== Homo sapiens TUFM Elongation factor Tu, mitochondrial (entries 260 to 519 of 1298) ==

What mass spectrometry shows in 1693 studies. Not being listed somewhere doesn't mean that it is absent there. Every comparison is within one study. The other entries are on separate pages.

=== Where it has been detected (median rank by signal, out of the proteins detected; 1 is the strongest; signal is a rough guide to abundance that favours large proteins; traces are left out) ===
* MDA-MB-415 cells	#140 of 4000 (1 study)
* prefrontal cortex	#160 of 5000 (2 studies, 130 to 180)
* NCI-H1975 cells	#160 of 5500 (2 studies, 110 to 220)
* bone marrow leukemic blasts	#100 of 2200 (1 study)
* T-ALL cells	#150 of 4800 (2 studies, 150 to 160)
* HT-1080 cells	#160 of 5000 (5 studies, 69 to 250)
* BPH1 cells	#89 of 1600 (1 study)
* A549 cells	#180 of 6200 (33 studies, middle half 150 to 240)
* H4 neuroglioma cells	#130 of 3500 (1 study)
* SUIT-2.028 cells	#94 of 1700 (1 study)
* colon	#150 of 4300 (9 studies, middle half 100 to 230)
* gastric tumor tissue	#87 of 1500 (1 study)
* Hs 766T cells	#110 of 2400 (2 studies, 67 to 150)
* naive T cells	#170 of 5400 (1 study)
* SW620 cells	#160 of 5000 (6 studies, 130 to 260)
* LM3 cells	#160 of 5300 (1 study)
* SW48 cells	#130 of 3400 (1 study)
* HCC827 cells	#150 of 4500 (2 studies, 110 to 190)
* OCI-AML3 cells	#150 of 4300 (3 studies, 100 to 620)
* mesangial cells	#190 of 6800 (1 study)
* Mono-Mac-6 cells	#180 of 6000 (1 study)
* DKFZ-BT40 cells	#170 of 5600 (1 study)
* imBMEP-A cells	#140 of 3500 (1 study)
* craniopharyngioma	#140 of 3600 (1 study)
* H1688 cells	#110 of 2200 (1 study)
* MFM223 and MDA-MB-231 cells	#190 of 6900 (1 study)
* Flp-In T-REx 293 cells	#210 of 8300 (1 study)
* OKF6/TERT1 cells	#150 of 4100 (1 study)
* colon organoids	#130 of 3300 (3 studies, 130 to 330)
* NB4 cells	#160 of 4900 (2 studies, 150 to 180)
* KCNR cells	#220 of 8700 (1 study)
* adrenal medulla	#120 of 2400 (1 study)
* giant cell tumor of bone cells	#200 of 7000 (1 study)
* A549 cells (Homo sapiens with Simian adenovirus Y25 with Severe acute respiratory syndrome coronavirus 2)	#190 of 6400 (1 study)
* pancreatic duct-like organoids	#170 of 5200 (2 studies, 160 to 180)
* SK-N-BE(2) cells	#190 of 6600 (2 studies, 98 to 280)
* SCC-25 cells	#130 of 3300 (1 study)
* liver metastasis	#200 of 7000 (1 study)
* T47D cells	#150 of 4300 (8 studies, middle half 90 to 250)
* colon cancer cells	#180 of 6100 (1 study)
* iPSC-derived neurons	#190 of 6800 (6 studies, 82 to 440)
* pericytes (Homo sapiens with Severe acute respiratory syndrome coronavirus 2)	#190 of 6500 (1 study)
* HEK293 cells	#170 of 5300 (54 studies, middle half 110 to 240)
* placental villi (Homo sapiens with Zika virus)	#130 of 3200 (1 study)
* stem cell-derived cerebral organoids	#180 of 5600 (1 study)
* neural stem cells	#220 of 8400 (2 studies, 150 to 290)
* 92-1 cells	#130 of 2900 (1 study)
* induced regulatory T cells	#140 of 3500 (1 study)
* kidney tubular epithelial cells	#230 of 9200 (1 study)
* iPSC-derived neuronal cells	#210 of 7600 (1 study)
* JHOC-5 cells	#200 of 6900 (2 studies, 180 to 220)
* HUVEC-CS cells	#190 of 5900 (1 study)
* KG-1a cells	#190 of 6000 (1 study)
* MAST109 cells	#230 of 8700 (1 study)
* AC16 cells	#200 of 6500 (2 studies, 160 to 230)
* SCC13 cells	#160 of 4400 (1 study)
* Mast97 cells	#230 of 8700 (1 study)
* osteosarcoma cells	#200 of 7100 (1 study)
* A673 cells	#190 of 5900 (2 studies, 180 to 200)
* H4 cells	#180 of 5100 (1 study)
* NCM460 cells	#90 of 1300 (1 study)
* RD cells (Homo sapiens with Enterovirus A71)	#120 of 2600 (1 study)
* astrocytes	#160 of 4000 (3 studies, 120 to 230)
* middle temporal gyrus	#140 of 3200 (1 study)
* JSQ-3 cells	#140 of 3300 (1 study)
* HEL92.1.7 cells	#190 of 5800 (1 study)
* N/TERT keratinocytes	#170 of 4700 (1 study)
* HT-29 cells	#210 of 7100 (6 studies, 110 to 270)
* cholangiocytes	#220 of 7500 (1 study)
* ovarian carcinoma	#160 of 4400 (1 study)
* A549 cells (Homo sapiens with Severe acute respiratory syndrome coronavirus 2)	#160 of 4100 (4 studies, 110 to 230)
* HPNE cells	#180 of 4900 (1 study)
* BT-20 cells	#190 of 6000 (2 studies, 150 to 240)
* HaCaT cells (Homo sapiens with Human alphaherpesvirus 1)	#190 of 5800 (1 study)
* LNCaP AI cells	#210 of 6700 (1 study)
* cancer cell lines	#210 of 6900 (2 studies, 120 to 300)
* MOLM-13 cells	#180 of 4800 (4 studies, 120 to 270)
* HMy2.C1R cells	#220 of 7700 (1 study)
* BxPC-3 cells	#150 of 3300 (3 studies, 140 to 160)
* placental villi	#140 of 3200 (1 study)
* amniotic fluid cells	#130 of 2700 (1 study)
* OVSAHO cells	#180 of 5000 (1 study)
* HAP1 cells	#210 of 7000 (12 studies, middle half 160 to 270)
* colorectal tumor	#160 of 4000 (5 studies, 130 to 350)
* THP-1 cells	#170 of 4400 (20 studies, middle half 140 to 220)
* ileal surface epithelium	#83 of 1100 (1 study)
* HCC1937 cells	#160 of 4100 (1 study)
* retinal pigment epithelium	#220 of 7100 (1 study)
* A2780 cells	#200 of 6100 (4 studies, 92 to 340)
* BE(2)-C cells	#190 of 5400 (2 studies, 48 to 330)
* PC-3 cells	#200 of 5800 (10 studies, middle half 160 to 220)
* differentiated SH-SY5Y cells	#94 of 1300 (1 study)
* EA.hy926 cells	#230 of 7900 (2 studies, 220 to 240)
* WM-266-4 cells	#130 of 2500 (1 study)
* UT-7 cells	#200 of 5900 (1 study)
* GSC456 glioblastoma stem cells	#220 of 7000 (1 study)
* olfactory bulb	#140 of 3000 (2 studies, 140 to 150)
* synovial membrane	#220 of 7000 (1 study)
* pelvis bone marrow	#190 of 5500 (1 study)
* brainstem	#170 of 4000 (1 study)
* high-grade glioma	#150 of 3500 (2 studies, 120 to 190)
* thyroid gland	#170 of 4000 (3 studies, 160 to 220)
* BLM cells	#230 of 7700 (1 study)
* Kasumi-1 cells	#180 of 4500 (3 studies, 110 to 260)
* induced pluripotent stem cells	#220 of 7000 (20 studies, middle half 170 to 280)
* adrenal gland	#210 of 6300 (3 studies, 120 to 250)
* placenta barrier model	#220 of 7000 (1 study)
* A549 cells (Homo sapiens with Influenza B virus)	#200 of 5300 (1 study)
* UMRC-2 cells	#130 of 2400 (1 study)
* PC-3 and PC-3M cells	#140 of 2600 (1 study)
* CHP-212 cells	#120 of 1900 (1 study)
* SGBS preadipocytes	#140 of 2600 (1 study)
* pluripotent stem cells	#200 of 5600 (1 study)
* iPSC-derived macrophages	#180 of 4500 (4 studies, 53 to 240)
* A549-ACE2 cells	#200 of 5700 (3 studies, 180 to 350)
* KM12 cells	#200 of 5500 (2 studies, 95 to 300)
* oocytes	#120 of 1900 (1 study)
* RCC4 cells	#220 of 6300 (1 study)
* C-28/I2 cells	#170 of 3800 (1 study)
* lung tumor	#190 of 4700 (5 studies, 160 to 230)
* hCMEC/D3 cells	#200 of 5500 (2 studies, 200 to 210)
* A549-ACE2 cells (Homo sapiens with Severe acute respiratory syndrome coronavirus 2)	#200 of 5700 (3 studies, 180 to 360)
* umbilical vein endothelial cells	#170 of 4100 (6 studies, 69 to 300)
* C1R cells	#130 of 2200 (1 study)
* ascending colon	#130 of 2300 (1 study)
* HEK293A cells	#180 of 4400 (1 study)
* ileum	#160 of 3500 (1 study)
* NCI-H2030 cells	#210 of 5600 (2 studies, 150 to 270)
* HK-2 cells (Homo sapiens with Severe acute respiratory syndrome coronavirus 2)	#180 of 4300 (1 study)
* jejunal enterocytes	#220 of 6200 (1 study)
* lymphoblastoid cells	#170 of 3600 (2 studies, 140 to 190)
* HEK293T cells (Homo sapiens with Severe acute respiratory syndrome coronavirus 2)	#200 of 5200 (1 study)
* endometrium	#170 of 4000 (1 study)
* HUVEC	#220 of 6000 (7 studies, 150 to 460)
* iPSC-derived astrocytes (Homo sapiens with JC polyomavirus)	#240 of 7600 (1 study)
* trophoblast stem cells	#200 of 5200 (2 studies, 130 to 270)
* peripheral blood mononuclear cells	#210 of 5900 (5 studies, 26 to 440)
* Panc-1 cells	#200 of 5300 (9 studies, middle half 180 to 260)
* left atrial appendage	#130 of 2200 (1 study)
* Flp-In 293 cells	#240 of 7700 (1 study)
* intermediate monocytes	#180 of 4100 (1 study)
* CD3+ T cells	#160 of 3100 (1 study)
* HEK293T cells	#190 of 4700 (50 studies, middle half 120 to 280)
* A431 cells	#220 of 6200 (4 studies, 56 to 270)
* naive B cells	#160 of 3300 (2 studies, 130 to 190)
* U2OS cells	#200 of 4800 (20 studies, middle half 150 to 260)
* MKN cells	#130 of 2200 (1 study)
* brain	#180 of 3800 (5 studies, 130 to 340)
* pancreatic tumor epithelium	#160 of 3200 (1 study)
* ABC-1 cells	#160 of 3300 (1 study)
* pluripotent stem cell-derived neurons	#180 of 4100 (1 study)
* Hs 578T cells	#220 of 5800 (1 study)
* U-87 MG cells	#200 of 5200 (4 studies, 77 to 410)
* soleus muscle	#200 of 4700 (2 studies, 110 to 280)
* cervical squamous cell carcinoma cells	#230 of 6300 (1 study)
* skin-derived mast cells	#180 of 4100 (1 study)
* AML cells	#220 of 5800 (4 studies, 120 to 360)
* ACHN cells	#170 of 3400 (1 study)
* substantia nigra	#160 of 3200 (4 studies, 96 to 290)
* Capan-2 cells	#140 of 2400 (3 studies, 100 to 170)
* dentate gyrus	#200 of 4900 (1 study)
* SK-BR-3 cells	#220 of 5600 (3 studies, 130 to 440)
* rectal cancer	#180 of 4000 (1 study)
* MV4-11 cells	#230 of 6300 (6 studies, 110 to 270)
* iPSC-derived neural cells	#270 of 8300 (1 study)
* interventricular septum	#220 of 5400 (1 study)
* urothelial cells	#260 of 7500 (1 study)
* hTERT-BJ-5ta fibroblasts	#140 of 2300 (1 study)
* neuroepithelial stem cells	#170 of 3200 (1 study)
* H1944 cells	#150 of 2700 (1 study)
* CA1 region of hippocampus	#220 of 5300 (1 study)
* renal proximal tubular epithelial cells	#260 of 7500 (1 study)
* OE19 cells	#170 of 3200 (1 study)
* tumor	#240 of 6200 (1 study)
* conventional CD4+ T cells	#160 of 3000 (1 study)
* metastatic tumor	#140 of 2100 (1 study)
* regulatory T cells	#170 of 3100 (1 study)
* BeWo b30 cells	#190 of 4000 (1 study)
* urothelial cells (Homo sapiens with BK polyomavirus)	#260 of 7500 (1 study)
* iPSC-derived dopaminergic neurons	#280 of 8800 (1 study)
* THP-1 cells (Homo sapiens with Mycobacterium marinum)	#170 of 3100 (1 study)
* exocrine pancreas parenchyma	#150 of 2500 (1 study)
* SW480 and SW620 cells	#190 of 3700 (1 study)
* ECRF24 cells	#180 of 3300 (1 study)
* dermal lymphatic endothelial cells	#210 of 4600 (1 study)
* glioblastoma tumor	#170 of 3100 (1 study)
* embryonic stem cells	#260 of 7100 (6 studies, 110 to 390)
* H1975 cells	#170 of 3000 (1 study)
* pancreatic neuroendocrine neoplasm	#260 of 7000 (1 study)
* HFF-1 cells (Homo sapiens with Human betaherpesvirus 5)	#220 of 5100 (1 study)
* NT2 cells	#250 of 6100 (2 studies, 220 to 280)
* liver sinusoidal endothelial cells	#260 of 6800 (1 study)
* PEER cells	#180 of 3400 (1 study)
* HFFF-TERT fibroblasts (Homo sapiens with Human betaherpesvirus 5)	#270 of 7000 (2 studies, 200 to 340)
* SUM159PT cells	#240 of 5600 (6 studies, 140 to 790)
* CD4+ CAR-T cells	#230 of 5100 (1 study)
* MOLT-4 cells	#240 of 5600 (2 studies, 230 to 250)
* primary hepatocytes	#220 of 4900 (3 studies, 220 to 260)
* prostate cancer organoids	#270 of 7100 (1 study)
* SUIT-2 cells	#150 of 2300 (2 studies, 130 to 170)
* tubulointerstitium	#120 of 1300 (1 study)
* cortical plate	#160 of 2600 (1 study)
* WPMY-1 cells	#180 of 3100 (1 study)
* thymus	#180 of 3100 (1 study)
* heart	#160 of 2400 (6 studies, 71 to 280)
* ERα-CALUX cells	#220 of 4700 (1 study)
* MDA-MB-468 cells	#240 of 5600 (5 studies, 160 to 920)
* 2102Ep cells	#180 of 3200 (1 study)
* epithelium overlying fibroblastic foci	#160 of 2500 (1 study)
* bone marrow-derived mesenchymal stromal cells	#83 of 650 (1 study)
* IGROV1 cells	#230 of 5200 (1 study)
* renal proximal tubular epithelial cells (Homo sapiens with BK polyomavirus)	#280 of 7500 (1 study)
* pancreatic cancer cell lines	#190 of 3500 (1 study)
* midbrain organoids	#220 of 4400 (2 studies, 170 to 260)
* alveolar type 2 epithelial cells	#170 of 2600 (1 study)
* pelvis	#240 of 5400 (1 study)
* intestinal epithelial cell monolayers	#240 of 5500 (1 study)
* iPSC-derived microglia	#230 of 4800 (4 studies, 170 to 240)
* THP-1 macrophages	#190 of 3200 (11 studies, middle half 170 to 260)
* urothelial tumoroids	#200 of 3800 (1 study)
* activated CD4+ T cells	#190 of 3400 (1 study)
* lung adenocarcinoma cells	#250 of 5600 (3 studies, 39 to 270)
* urothelial tumor cells	#200 of 3700 (1 study)
* Ishikawa cells	#240 of 5400 (2 studies, 240 to 250)
* glioblastoma stem cells	#180 of 2900 (2 studies, 100 to 260)
* OCI cells	#180 of 2900 (1 study)
* lung microvascular endothelial cells	#220 of 4600 (1 study)
* endothelial cells	#220 of 4300 (1 study)
* monocytes (Homo sapiens with Zika virus)	#180 of 2800 (1 study)
* PeTa cells	#200 of 3700 (1 study)
* Huh7 xenograft tumor (Homo sapiens with Mus musculus)	#220 of 4400 (1 study)
* glioblastoma	#200 of 3400 (8 studies, middle half 140 to 240)
* Panc 10.05 cells	#250 of 5500 (1 study)
* perirhinal cortex	#240 of 4900 (1 study)
* air-liquid interface bronchial epithelial cultures (Homo sapiens with Rhinovirus C)	#150 of 1900 (1 study)
* cortical organoids	#230 of 4800 (5 studies, 130 to 320)
* T24 cells	#220 of 4400 (4 studies, 94 to 1000)
* CD8+ CAR-T cells	#270 of 6400 (1 study)
* U251 cells	#250 of 5400 (3 studies, 170 to 270)
* fibroblasts	#260 of 5700 (6 studies, 130 to 520)
* WaGa cells (Homo sapiens with Merkel cell polyomavirus)	#220 of 4200 (1 study)
* CD4+ T cells	#180 of 2700 (5 studies, 95 to 300)
* right ventricle myocardium	#180 of 2600 (1 study)
* intestinal organoid monolayers (Homo sapiens with microbial community)	#270 of 6300 (1 study)
* coronary artery endothelial cells	#220 of 3900 (4 studies, 180 to 280)
* entorhinal cortex	#240 of 4800 (1 study)
* mature monocyte-derived dendritic cells (Homo sapiens with human herpesvirus 2)	#220 of 3800 (1 study)
* epidermal keratinocytes	#190 of 2900 (3 studies, 120 to 220)
* HK-2 cells	#240 of 4600 (2 studies, 160 to 310)
* lentoid bodies	#330 of 8700 (1 study)
* BT40 cells	#240 of 4600 (1 study)
* CD8+ T cells	#170 of 2400 (4 studies, 150 to 220)
* HBEC3-KT cells	#240 of 4600 (1 study)
* EGI-1 cells	#270 of 5800 (1 study)
* hippocampus	#230 of 4100 (4 studies, 170 to 330)
* bone marrow	#220 of 3800 (2 studies, 210 to 230)
* low-density neutrophils	#200 of 3200 (1 study)
* HFE145 cells	#180 of 2400 (1 study)
* adipocytes	#220 of 3700 (2 studies, 170 to 270)
* breast tumor	#200 of 3200 (9 studies, middle half 98 to 220)